Drosophila melanogaster betaTub85D – Tubulin beta-2 chain

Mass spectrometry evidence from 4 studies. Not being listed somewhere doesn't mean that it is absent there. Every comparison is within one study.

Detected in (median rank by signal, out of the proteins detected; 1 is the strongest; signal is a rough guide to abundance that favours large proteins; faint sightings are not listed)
testis; rank 3 of 5700 (1 study)
female reproductive tract; rank 41 of 1700 (1 study)
male accessory gland; rank 490 of 1500 (1 study)
head; rank 1300 of 5300 (1 study)
flight muscle; rank 900 of 2200 (1 study)